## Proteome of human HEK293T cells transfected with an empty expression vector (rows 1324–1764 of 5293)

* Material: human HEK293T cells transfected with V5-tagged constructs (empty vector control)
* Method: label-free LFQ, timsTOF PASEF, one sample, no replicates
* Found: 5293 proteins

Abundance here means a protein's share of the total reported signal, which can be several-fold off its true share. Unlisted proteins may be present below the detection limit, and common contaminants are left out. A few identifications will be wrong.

Lanosterol 14-alpha demethylase (CYP51A1): 0.017%; WD repeat-containing protein 18 (WDR18): 0.017%; Ribosomal RNA-processing protein 8 (RRP8): 0.017%; General transcription factor 3C polypeptide 4 (GTF3C4): 0.017%; Condensin complex subunit 2 (NCAPH): 0.017%; Vacuolar protein sorting-associated protein 4A (VPS4A): 0.017%; Cytochrome b5 (CYB5A): 0.017%; Histone acetyltransferase type B catalytic subunit (HAT1): 0.017%; Ran-binding protein 6 (RANBP6): 0.017%; Symplekin (SYMPK): 0.017%; Torsin-1A-interacting protein 2 (TOR1AIP2): 0.017%; Ribosome biogenesis protein NSA2 homolog (NSA2): 0.017%; Kinesin light chain 1 (KLC1): 0.017%.
Catenin delta-1 (CTNND1): 0.017%; DNA-directed RNA polymerase II subunit RPB3 (POLR2C): 0.017%; DNA-directed RNA polymerases I, II, and III subunit RPABC3 (POLR2H): 0.017%; General transcription factor 3C polypeptide 1 (GTF3C1): 0.017%; Dual specificity mitogen-activated protein kinase kinase 1 (MAP2K1): 0.017%; Coatomer subunit beta' (COPB2): 0.017%; Leucine-rich repeat and WD repeat-containing protein 1 (LRWD1): 0.017%; Heme-binding protein 1 (HEBP1): 0.017%; Heat shock factor-binding protein 1 (HSBP1): 0.017%; Translation machinery-associated protein 16 (TMA16): 0.017%; DNA primase large subunit (PRIM2): 0.017%; Acyl-coenzyme A thioesterase 2, mitochondrial (ACOT2/ACOT1): 0.017%; Serine/threonine-protein phosphatase 5 (PPP5C): 0.017%.
Synapse-associated protein 1 (SYAP1): 0.017%; Ankyrin-3 (ANK3): 0.017%; MKI67 FHA domain-interacting nucleolar phosphoprotein (NIFK): 0.017%; Transcriptional activator protein Pur-alpha (PURA): 0.017%; Nuclear pore complex protein Nup160 (NUP160): 0.017%; Ribosome-binding protein 1 (RRBP1): 0.017%; DnaJ homolog subfamily C member 5 (DNAJC5): 0.017%; NTF2-related export protein 1 (NXT1): 0.017%; Neurolysin, mitochondrial (NLN): 0.017%; Mucin-16 (MUC16): 0.017%; E3 ubiquitin-protein ligase RNF168 (RNF168): 0.017%; U3 small nucleolar RNA-associated protein 4 homolog (UTP4): 0.017%; Cyclin-dependent kinase 1 (CDK1): 0.017%.
Delta-1-pyrroline-5-carboxylate dehydrogenase, mitochondrial (ALDH4A1): 0.017%; Epsin-1 (EPN1): 0.017%; Large ribosomal subunit protein mL65 (MRPS30): 0.017%; Large ribosomal subunit protein bL19m (MRPL19): 0.017%; ADP-ribose pyrophosphatase, mitochondrial (NUDT9): 0.017%; Ubiquitin carboxyl-terminal hydrolase isozyme L5 (UCHL5): 0.017%; Periodic tryptophan protein 2 homolog (PWP2): 0.017%; Calpain-2 catalytic subunit (CAPN2): 0.017%; Syntaxin-5 (STX5): 0.017%; Cytokine-like nuclear factor N-PAC (GLYR1): 0.017%; 26S proteasome non-ATPase regulatory subunit 8 (PSMD8): 0.017%; GTP-binding protein 1 (GTPBP1): 0.017%; Pirin (PIR): 0.017%.
Ribosomal RNA-processing protein 7 homolog A (RRP7A): 0.017%; Electron transfer flavoprotein subunit beta (ETFB): 0.017%; ADP-ribosylation factor-like protein 1 (ARL1): 0.017%; Procollagen galactosyltransferase 1 (COLGALT1): 0.017%; Tubulin folding cofactor B (TBCB): 0.017%; DmX-like protein 1 (DMXL1): 0.017%; Succinate dehydrogenase [ubiquinone] iron-sulfur subunit, mitochondrial (SDHB): 0.017%; RAD50-interacting protein 1 (RINT1): 0.016%; Protein CDV3 homolog (CDV3): 0.016%; Suppressor of SWI4 1 homolog (PPAN): 0.016%; Small nuclear ribonucleoprotein G (SNRPG/SNRPGP15): 0.016%; La-related protein 4B (LARP4B): 0.016%; DDB1- and CUL4-associated factor 7 (DCAF7): 0.016%.
RNA-binding protein with serine-rich domain 1 (RNPS1): 0.016%; MAP7 domain-containing protein 1 (MAP7D1): 0.016%; Ubiquitin-fold modifier-conjugating enzyme 1 (UFC1): 0.016%; ATP-dependent RNA helicase DDX42 (DDX42): 0.016%; Glutaminase kidney isoform, mitochondrial (GLS): 0.016%; ATP-dependent 6-phosphofructokinase, platelet type (PFKP): 0.016%; Transcriptional repressor CTCF (CTCF): 0.016%; Tyrosine-protein kinase JAK1 (JAK1): 0.016%; Thiopurine S-methyltransferase (TPMT): 0.016%; Dolichyl-diphosphooligosaccharide--protein glycosyltransferase 48 kDa subunit (DDOST): 0.016%; A-kinase anchor protein 8-like (AKAP8L): 0.016%; PDZ and LIM domain protein 5 (PDLIM5): 0.016%; Methylcrotonoyl-CoA carboxylase beta chain, mitochondrial (MCCC2): 0.016%.
COP9 signalosome complex subunit 2 (COPS2): 0.016%; Zinc finger CCCH-type antiviral protein 1 (ZC3HAV1): 0.016%; Deaminated glutathione amidase (NIT1): 0.016%; Monofunctional C1-tetrahydrofolate synthase, mitochondrial (MTHFD1L): 0.016%; Peroxisomal membrane protein PEX14 (PEX14): 0.016%; Oxysterol-binding protein 1 (OSBP): 0.016%; Large ribosomal subunit protein mL46 (MRPL46): 0.016%; Deoxynucleotidyltransferase terminal-interacting protein 2 (DNTTIP2): 0.016%; UDP-glucose:glycoprotein glucosyltransferase 1 (UGGT1): 0.016%; Nuclear valosin-containing protein-like (NVL): 0.016%; Proteasome adapter and scaffold protein ECM29 (ECPAS): 0.016%; Endoplasmic reticulum resident protein 29 (ERP29): 0.016%; Nucleoporin NUP35 (NUP35): 0.016%.
Poly(rC)-binding protein 1 (PCBP1): 0.016%; Thioredoxin, mitochondrial (TXN2): 0.016%; U6 snRNA-associated Sm-like protein LSm1 (LSM1): 0.016%; Zinc finger CCCH domain-containing protein 8 (ZC3H8): 0.016%; Protein CutA (CUTA): 0.016%; Thioredoxin domain-containing protein 9 (TXNDC9): 0.016%; Protein MIS12 homolog (MIS12): 0.016%; PEST proteolytic signal-containing nuclear protein (PCNP): 0.016%; Syntaxin-12 (STX12): 0.016%; ATP-dependent Clp protease proteolytic subunit, mitochondrial (CLPP): 0.016%; Dihydrolipoyllysine-residue succinyltransferase component of 2-oxoglutarate dehydrogenase complex, mitochondrial (DLST): 0.016%; Cytosolic acyl coenzyme A thioester hydrolase (ACOT7): 0.016%; Mothers against decapentaplegic homolog 4 (SMAD4): 0.016%.
Insulin receptor substrate 4 (IRS4): 0.016%; Hydroxyacylglutathione hydrolase, mitochondrial (HAGH): 0.016%; 5'-AMP-activated protein kinase subunit beta-1 (PRKAB1): 0.016%; cAMP-dependent protein kinase catalytic subunit alpha (PRKACA): 0.016%; Phospholipase A-2-activating protein (PLAA): 0.016%; tRNA (guanine(27)-N(2))-dimethyltransferase (TRMT1L): 0.016%; Proline-rich protein PRCC (PRCC): 0.016%; Constitutive coactivator of PPAR-gamma-like protein 1 (FAM120A): 0.016%; Nucleosome assembly protein 1-like 4 (NAP1L4): 0.016%; UV excision repair protein RAD23 homolog B (RAD23B): 0.016%; Cytoplasmic dynein 1 intermediate chain 2 (DYNC1I2): 0.016%; Prenylcysteine oxidase 1 (PCYOX1): 0.016%; Ribosome biogenesis regulatory protein homolog (RRS1): 0.016%.
Golgi resident protein GCP60 (ACBD3): 0.016%; DNA-directed RNA polymerase I subunit RPA2 (POLR1B): 0.016%; 3-hydroxyisobutyrate dehydrogenase, mitochondrial (HIBADH): 0.016%; Cleavage and polyadenylation specificity factor subunit 2 (CPSF2): 0.016%; Zinc finger CCCH domain-containing protein 13 (ZC3H13): 0.016%; 2-oxoisovalerate dehydrogenase subunit beta, mitochondrial (BCKDHB): 0.016%; Probable E3 ubiquitin-protein ligase HERC1 (HERC1): 0.016%; Kinesin-like protein KIF2A (KIF2A): 0.016%; ATPase GET3 (GET3): 0.016%; WD repeat-containing protein 75 (WDR75): 0.016%; Tyrosine--tRNA ligase, mitochondrial (YARS2): 0.016%; Ras-related protein Rab-35 (RAB35): 0.016%; Vacuolar protein sorting-associated protein 29 (VPS29): 0.016%.
DCC-interacting protein 13-alpha (APPL1): 0.016%; Protein Red (IK): 0.016%; Hepatoma-derived growth factor-related protein 2 (HDGFL2): 0.016%; 26S proteasome non-ATPase regulatory subunit 12 (PSMD12): 0.016%; WD repeat-containing protein 44 (WDR44): 0.016%; Dynamin-like GTPase OPA1, mitochondrial (OPA1): 0.016%; Replication factor C subunit 2 (RFC2): 0.015%; Histone deacetylase complex subunit SAP18 (SAP18): 0.015%; Glutathione S-transferase kappa 1 (GSTK1): 0.015%; Lysine-specific demethylase 4B (KDM4B): 0.015%; Endoplasmic reticulum transmembrane helix translocase (ATP13A1): 0.015%; Sorting nexin-5 (SNX5): 0.015%; Large ribosomal subunit protein mL50 (MRPL50): 0.015%.
Heat shock 70 kDa protein 4L (HSPA4L): 0.015%; Bromodomain-containing protein 4 (BRD4): 0.015%; Phospholipid hydroperoxide glutathione peroxidase GPX4 (GPX4): 0.015%; ATPase WRNIP1 (WRNIP1): 0.015%; EH domain-containing protein 1 (EHD1): 0.015%; RuvB-like 2 (RUVBL2): 0.015%; Ubiquitin recognition factor in ER-associated degradation protein 1 (UFD1): 0.015%; Alanine--tRNA ligase, mitochondrial (AARS2): 0.015%; Glycine dehydrogenase (decarboxylating), mitochondrial (GLDC): 0.015%; Parafibromin (CDC73): 0.015%; SURP and G-patch domain-containing protein 2 (SUGP2): 0.015%; ADP-dependent glucokinase (ADPGK): 0.015%; Methionine adenosyltransferase 2 subunit beta (MAT2B): 0.015%.
BEN domain-containing protein 3 (BEND3): 0.015%; Small ribosomal subunit protein uS2m (MRPS2): 0.015%; Small ribosomal subunit protein mS23 (MRPS23): 0.015%; Nucleoporin NUP42 (NUP42): 0.015%; High mobility group protein 20A (HMG20A): 0.015%; 2-oxoisovalerate dehydrogenase subunit alpha, mitochondrial (BCKDHA): 0.015%; 2-methoxy-6-polyprenyl-1,4-benzoquinol methylase, mitochondrial (COQ5): 0.015%; Small glutamine-rich tetratricopeptide repeat-containing protein beta (SGTB): 0.015%; mRNA-decapping enzyme 1A (DCP1A): 0.015%; C-terminal-binding protein 2 (CTBP2): 0.015%; Dual specificity mitogen-activated protein kinase kinase 2 (MAP2K2): 0.015%; Band 4.1-like protein 3 (EPB41L3): 0.015%; Terminal nucleotidyltransferase 4B (TENT4B): 0.015%.
Signal peptidase complex subunit 2 (SPCS2): 0.015%; Tuberin (TSC2): 0.015%; Tetraspanin-6 (TSPAN6): 0.015%; Serine/threonine-protein phosphatase 6 regulatory subunit 3 (PPP6R3): 0.015%; Kinesin-like protein KIF1B (KIF1B): 0.015%; SR-related and CTD-associated factor 4 (SCAF4): 0.015%; HEAT repeat-containing protein 3 (HEATR3): 0.015%; Pyruvate carboxylase, mitochondrial (PC): 0.015%; Protein lin-7 homolog C (LIN7C): 0.015%; Nuclear pore membrane glycoprotein 210 (NUP210): 0.015%; Bystin (BYSL): 0.015%; Cytochrome c oxidase assembly factor 4 homolog, mitochondrial (COA4): 0.015%; rRNA methyltransferase 3, mitochondrial (MRM3): 0.015%.
Thioredoxin-like protein 1 (TXNL1): 0.015%; Serpin B6 (SERPINB6): 0.015%; Xaa-Pro aminopeptidase 1 (XPNPEP1): 0.015%; Ganglioside GM2 activator (GM2A): 0.015%; Activating signal cointegrator 1 (TRIP4): 0.015%; Methylosome protein WDR77 (WDR77): 0.015%; Dedicator of cytokinesis protein 4 (DOCK4): 0.015%; Ribosomal protein eL42-like (RPL36AL/RPL36A): 0.015%; Cytochrome c oxidase assembly factor 3 homolog, mitochondrial (COA3): 0.015%; COP9 signalosome complex subunit 6 (COPS6): 0.015%; Nuclear receptor-binding protein (NRBP1): 0.015%; Ferredoxin-2, mitochondrial (FDX2): 0.015%; Protein DDI1 homolog 2 (DDI2): 0.015%.
Lipopolysaccharide-responsive and beige-like anchor protein (LRBA): 0.015%; RNA-binding protein FXR1 (FXR1): 0.015%; Cullin-1 (CUL1): 0.015%; Serine/threonine-protein kinase 26 (STK26): 0.015%; Nondiscriminating glutamyl-tRNA synthetase EARS2, mitochondrial (EARS2): 0.015%; Cytochrome b5 type B (CYB5B): 0.015%; Superkiller complex protein 8 (SKIC8): 0.015%; DnaJ homolog subfamily B member 1 (DNAJB1): 0.015%; Nuclear inhibitor of protein phosphatase 1 (PPP1R8): 0.015%; Lariat debranching enzyme (DBR1): 0.015%; Serine/threonine-protein kinase haspin (HASPIN): 0.015%; Triokinase/FMN cyclase (TKFC): 0.015%; Acetyl-CoA carboxylase 1 (ACACA): 0.015%.
Small ribosomal subunit protein eS25 (RPS25): 0.015%; Nucleolar protein 14 (NOP14): 0.015%; Nuclear cap-binding protein subunit 1 (NCBP1): 0.015%; Integrator complex subunit 9 (INTS9): 0.015%; ATP-dependent RNA helicase DHX8 (DHX8): 0.015%; Transcriptional regulator QRICH1 (QRICH1): 0.014%; Carnitine O-palmitoyltransferase 2, mitochondrial (CPT2): 0.014%; Ubiquilin-2 (UBQLN2): 0.014%; Gem-associated protein 4 (GEMIN4): 0.014%; Pterin-4-alpha-carbinolamine dehydratase (PCBD1): 0.014%; Elongator complex protein 2 (ELP2): 0.014%; Golgi integral membrane protein 4 (GOLIM4): 0.014%; Clathrin light chain B (CLTB): 0.014%.
RRP12-like protein (RRP12): 0.014%; LRP chaperone MESD (MESD): 0.014%; Dynein light chain Tctex-type 3 (DYNLT3): 0.014%; Hexokinase-2 (HK2): 0.014%; Protein THEM6 (THEM6): 0.014%; Beta-2-microglobulin (B2M): 0.014%; WD repeat-containing protein 3 (WDR3): 0.014%; Forkhead box protein C1 (FOXC1): 0.014%; Nuclear envelope pore membrane protein POM 121C (POM121C): 0.014%; Ribonucleases P/MRP protein subunit POP1 (POP1): 0.014%; Son of sevenless homolog 1 (SOS1): 0.014%; Protein diaphanous homolog 1 (DIAPH1): 0.014%; Protein scribble homolog (SCRIB): 0.014%.
Tubulin beta-6 chain (TUBB6): 0.014%; Prolyl 3-hydroxylase 1 (P3H1): 0.014%; Transformer-2 protein homolog alpha (TRA2A): 0.014%; GA-binding protein alpha chain (GABPA): 0.014%; Thioredoxin reductase 2, mitochondrial (TXNRD2): 0.014%; Protein SAAL1 (SAAL1): 0.014%; Xaa-Pro dipeptidase (PEPD): 0.014%; Palmitoyl-protein thioesterase 1 (PPT1): 0.014%; Protein LSM12 (LSM12): 0.014%; Protein transport protein sec16 (SEC16A): 0.014%; Developmentally-regulated GTP-binding protein 1 (DRG1): 0.014%; Small acidic protein (SMAP): 0.014%; Protein FAM98B (FAM98B): 0.014%.
Chromobox protein homolog 1 (CBX1): 0.014%; NAD(P) transhydrogenase, mitochondrial (NNT): 0.014%; Pre-mRNA-splicing factor 38B (PRPF38B): 0.014%; Nucleolar protein 6 (NOL6): 0.014%; V-type proton ATPase subunit B, brain isoform (ATP6V1B2): 0.014%; Large ribosomal subunit protein mL37 (MRPL37): 0.014%; ESF1 homolog (ESF1): 0.014%; Synaptic vesicle membrane protein VAT-1 homolog (VAT1): 0.014%; DNA-directed RNA polymerase I subunit RPA43 (POLR1F): 0.014%; Peroxiredoxin-5, mitochondrial (PRDX5): 0.014%; Large ribosomal subunit protein eL22 (RPL22): 0.014%; Thioredoxin reductase 1, cytoplasmic (TXNRD1): 0.014%; Mitochondrial inner membrane protein OXA1L (OXA1L): 0.014%.
Transmembrane protein 126A (TMEM126A): 0.014%; Paired amphipathic helix protein Sin3a (SIN3A): 0.014%; Cathepsin D (CTSD): 0.014%; Replication protein A 32 kDa subunit (RPA2): 0.014%; Nucleobindin-1 (NUCB1): 0.014%; U4/U6 small nuclear ribonucleoprotein Prp4 (PRPF4): 0.014%; Gamma-crystallin D (CRYGD): 0.014%; Ubiquilin-1 (UBQLN1): 0.014%; Death domain-associated protein 6 (DAXX): 0.014%; Titin (TTN): 0.014%; Endoribonuclease Dicer (DICER1): 0.014%; Cytoplasmic FMR1-interacting protein 1 (CYFIP1): 0.014%; Signal transducing adapter molecule 1 (STAM): 0.014%.
Protein SCO1 homolog, mitochondrial (SCO1): 0.014%; Ribosomal protein eL22-like (RPL22L1): 0.014%; Gem-associated protein 2 (GEMIN2): 0.014%; AH receptor-interacting protein (AIP): 0.014%; Glucose-induced degradation protein 8 homolog (GID8): 0.014%; NEDD8-activating enzyme E1 catalytic subunit (UBA3): 0.014%; Beta-catenin-like protein 1 (CTNNBL1): 0.014%; ATP-dependent zinc metalloprotease YME1L1 (YME1L1): 0.014%; Cyclin-dependent kinase 11B (CDK11B/CDK11A): 0.014%; Glucoside xylosyltransferase 1 (GXYLT1): 0.014%; Cystathionine gamma-lyase (CTH): 0.014%; Mevalonate kinase (MVK): 0.014%; Ribosomal protein uL24-like (RPL26L1): 0.014%.
Arginyl-tRNA--protein transferase 1 (ATE1): 0.014%; Cytochrome b-c1 complex subunit 9 (UQCR10): 0.014%; Nardilysin (NRDC): 0.014%; Chromodomain-helicase-DNA-binding protein 3 (CHD3): 0.014%; V-type proton ATPase subunit C 1 (ATP6V1C1): 0.014%; DnaJ homolog subfamily A member 3, mitochondrial (DNAJA3): 0.014%; COP9 signalosome complex subunit 1 (GPS1): 0.014%; Cytochrome c oxidase subunit 5B, mitochondrial (COX5B): 0.014%; MICOS complex subunit MIC25 (CHCHD6): 0.014%; DNA polymerase alpha subunit B (POLA2): 0.014%; Programmed cell death protein 6 (PDCD6): 0.014%; HEAT repeat-containing protein 1 (HEATR1): 0.014%; Cyclin-dependent kinase 4 (CDK4): 0.014%.
Lysine-specific histone demethylase 1A (KDM1A): 0.014%; Methionine aminopeptidase 1 (METAP1): 0.014%; Splicing factor 1 (SF1): 0.014%; Dynein axonemal assembly factor 5 (DNAAF5): 0.014%; Lysocardiolipin acyltransferase 1 (LCLAT1): 0.014%; Nucleolar complex protein 4 homolog (NOC4L): 0.014%; BH3-interacting domain death agonist (BID): 0.014%; NADH dehydrogenase [ubiquinone] 1 alpha subcomplex subunit 11 (NDUFA11): 0.014%; Tripeptidyl-peptidase 1 (TPP1): 0.014%; High mobility group protein B3 (HMGB3): 0.014%; Peptidyl-prolyl cis-trans isomerase FKBP5 (FKBP5): 0.014%; Ubiquinol-cytochrome c reductase complex assembly factor 2 (UQCC2): 0.014%; Prostaglandin E synthase 2 (PTGES2): 0.014%.
Y-box-binding protein 3 (YBX3): 0.013%; Copper homeostasis protein cutC homolog (CUTC): 0.013%; Ras-related protein Rab-5B (RAB5B): 0.013%; Serine/arginine-rich splicing factor 11 (SRSF11): 0.013%; Zinc finger protein 638 (ZNF638): 0.013%; Protein phosphatase EYA4 (EYA4): 0.013%; Rho GTPase-activating protein 1 (ARHGAP1): 0.013%; AP-1 complex subunit gamma-1 (AP1G1): 0.013%; Cytochrome b-c1 complex subunit 8 (UQCRQ): 0.013%; Small ribosomal subunit protein mS40 (MRPS18B): 0.013%; UMP-CMP kinase (CMPK1): 0.013%; 2-hydroxyacyl-CoA lyase 1 (HACL1): 0.013%; Sperm-associated antigen 7 (SPAG7): 0.013%.
Tubulin-specific chaperone cofactor E-like protein (TBCEL): 0.013%; tRNA N(3)-cytidine methyltransferase METTL2B (METTL2B/METTL2A): 0.013%; Protein CIP2A (CIP2A): 0.013%; Desmoglein-2 (DSG2): 0.013%; Leucine--tRNA ligase, mitochondrial (LARS2): 0.013%; UDP-N-acetylglucosamine transporter (SLC35A3): 0.013%; Mitochondrial-processing peptidase subunit alpha (PMPCA): 0.013%; Tetratricopeptide repeat protein 1 (TTC1): 0.013%; Sister chromatid cohesion protein PDS5 homolog B (PDS5B): 0.013%; Protein mago nashi homolog (MAGOH/MAGOHB): 0.013%; Phosphatidylinositol 5-phosphate 4-kinase type-2 beta (PIP4K2B): 0.013%; DNA-directed RNA polymerase I subunit RPA1 (POLR1A): 0.013%; Oxysterol-binding protein-related protein 8 (OSBPL8): 0.013%.
LIM domain and actin-binding protein 1 (LIMA1): 0.013%; Retinoblastoma-like protein 1 (RBL1): 0.013%; Small ribosomal subunit protein uS14m (MRPS14): 0.013%; Nucleolar protein 10 (NOL10): 0.013%; Large ribosomal subunit protein uL15m (MRPL15): 0.013%; DNA-directed RNA polymerase III subunit RPC1 (POLR3A): 0.013%; Exosome complex component RRP46 (EXOSC5): 0.013%; STE20-like serine/threonine-protein kinase (SLK): 0.013%; YTH domain-containing family protein 3 (YTHDF3): 0.013%; Guanine nucleotide-binding protein-like 3 (GNL3): 0.013%; Clustered mitochondria protein homolog (CLUH): 0.013%; Dolichyl-diphosphooligosaccharide--protein glycosyltransferase subunit STT3A (STT3A): 0.013%; NADH dehydrogenase [ubiquinone] 1 beta subcomplex subunit 7 (NDUFB7): 0.013%.
Kinesin light chain 2 (KLC2): 0.013%; Pre-mRNA-splicing factor RBM22 (RBM22): 0.013%; Elongation factor 1-alpha 2 (EEF1A2): 0.013%; Pyruvate dehydrogenase protein X component, mitochondrial (PDHX): 0.013%; SWI/SNF-related matrix-associated actin-dependent regulator of chromatin subfamily E member 1 (SMARCE1): 0.013%; Probable rRNA-processing protein EBP2 (EBNA1BP2): 0.013%; SAFB-like transcription modulator (SLTM): 0.013%; A-kinase anchor protein 12 (AKAP12): 0.013%; Nuclear pore complex protein Nup85 (NUP85): 0.013%; Cathepsin B (CTSB): 0.013%; Succinate--CoA ligase [GDP-forming] subunit beta, mitochondrial (SUCLG2): 0.013%; NADH-ubiquinone oxidoreductase chain 5 (MT-ND5): 0.013%; NADH dehydrogenase [ubiquinone] 1 alpha subcomplex subunit 6 (NDUFA6): 0.013%.
CCAAT/enhancer-binding protein zeta (CEBPZ): 0.013%; RecQ-mediated genome instability protein 1 (RMI1): 0.013%; Lysophosphatidylcholine acyltransferase 1 (LPCAT1): 0.013%; Protein SON (SON): 0.013%; Heterogeneous nuclear ribonucleoprotein U-like protein 2 (HNRNPUL2): 0.013%; Gap junction alpha-1 protein (GJA1): 0.013%; 26S proteasome non-ATPase regulatory subunit 9 (PSMD9): 0.013%; Oxidized purine nucleoside triphosphate hydrolase (NUDT1): 0.013%; Fermitin family homolog 2 (FERMT2): 0.013%; Sodium bicarbonate cotransporter 3 (SLC4A7): 0.013%; Complex I assembly factor TIMMDC1, mitochondrial (TIMMDC1): 0.013%; U1 small nuclear ribonucleoprotein A (SNRPA): 0.013%; Ribonuclease H2 subunit B (RNASEH2B): 0.013%.
Mitogen-activated protein kinase 1 (MAPK1): 0.013%; Large ribosomal subunit protein uL1m (MRPL1): 0.013%; Ubiquitin-like modifier-activating enzyme ATG7 (ATG7): 0.013%; Dihydroorotate dehydrogenase (quinone), mitochondrial (DHODH): 0.013%; Multifunctional methyltransferase subunit TRM112-like protein (TRMT112): 0.013%; RNA-binding protein Musashi homolog 2 (MSI2): 0.013%; Lysosomal Pro-X carboxypeptidase (PRCP): 0.013%; Gamma-tubulin complex component 2 (TUBGCP2): 0.013%; N-alpha-acetyltransferase 40 (NAA40): 0.013%; Endoplasmic reticulum-Golgi intermediate compartment protein 1 (ERGIC1): 0.013%; PHD finger protein 3 (PHF3): 0.013%; Ubiquitin carboxyl-terminal hydrolase 24 (USP24): 0.013%; NSFL1 cofactor p47 (NSFL1C): 0.013%.
Large ribosomal subunit protein uL30m (MRPL30): 0.013%; Putative lipid scramblase CLPTM1 (CLPTM1): 0.013%; Lysosomal acid glucosylceramidase (GBA1): 0.013%; Small ribosomal subunit protein mS25 (MRPS25): 0.013%; Exportin-7 (XPO7): 0.013%; NADH dehydrogenase [ubiquinone] 1 subunit C2 (NDUFC2/NDUFC2-KCTD14): 0.013%; Helicase ARIP4 (RAD54L2): 0.013%; YTH domain-containing protein 1 (YTHDC1): 0.013%; Regulation of nuclear pre-mRNA domain-containing protein 2 (RPRD2): 0.013%; F-BAR domain only protein 2 (FCHO2): 0.013%; DNA (cytosine-5)-methyltransferase 3B (DNMT3B): 0.013%; Density-regulated protein (DENR): 0.013%; Golgi apparatus protein 1 (GLG1): 0.013%.
U2 small nuclear ribonucleoprotein B'' (SNRPB2): 0.013%; DnaJ homolog subfamily B member 6 (DNAJB6): 0.013%; Large ribosomal subunit protein uL4m (MRPL4): 0.013%; N(G),N(G)-dimethylarginine dimethylaminohydrolase 1 (DDAH1): 0.013%; Zyxin (ZYX): 0.013%; E3 UFM1-protein ligase 1 (UFL1): 0.013%; Protein PBDC1 (PBDC1): 0.013%; Tyrosine-protein kinase CSK (CSK): 0.013%; Eukaryotic translation elongation factor 1 epsilon-1 (EEF1E1): 0.013%; NADH dehydrogenase [ubiquinone] iron-sulfur protein 5 (NDUFS5): 0.013%; HBS1-like protein (HBS1L): 0.013%; ATP-dependent DNA/RNA helicase DHX36 (DHX36): 0.013%; UDP-glucose 6-dehydrogenase (UGDH): 0.013%.
CGG triplet repeat-binding protein 1 (CGGBP1): 0.013%; Protein NipSnap homolog 3A (NIPSNAP3A): 0.013%; MICOS complex subunit MIC26 (APOO): 0.013%; Tight junction protein 1 (TJP1): 0.013%; Sterol O-acyltransferase 1 (SOAT1): 0.013%; THO complex subunit 3 (THOC3): 0.013%; Phosphoinositide 3-kinase regulatory subunit 4 (PIK3R4): 0.013%; Rab GDP dissociation inhibitor alpha (GDI1): 0.013%; Charged multivesicular body protein 4b (CHMP4B): 0.013%; GDP-fucose protein O-fucosyltransferase 1 (POFUT1): 0.012%; Spermatid perinuclear RNA-binding protein (STRBP): 0.012%; Retinol dehydrogenase 10 (RDH10): 0.012%; U3 small nucleolar RNA-interacting protein 2 (RRP9): 0.012%.
Actin-related protein 2/3 complex subunit 5 (ARPC5): 0.012%; DCN1-like protein 5 (DCUN1D5): 0.012%; E3 ubiquitin-protein ligase RING1 (RING1): 0.012%; DDB1- and CUL4-associated factor 16 (DCAF16): 0.012%; ATP-dependent RNA helicase SUPV3L1, mitochondrial (SUPV3L1): 0.012%; 1,4-alpha-glucan-branching enzyme (GBE1): 0.012%; 45 kDa calcium-binding protein (SDF4): 0.012%; Probable ATP-dependent RNA helicase DHX37 (DHX37): 0.012%; Iron-sulfur cluster assembly factor IBA57, mitochondrial (IBA57): 0.012%; Chromosome-associated kinesin KIF4A (KIF4A/KIF4B): 0.012%; Ubiquitin domain-containing protein UBFD1 (UBFD1): 0.012%; Cullin-3 (CUL3): 0.012%.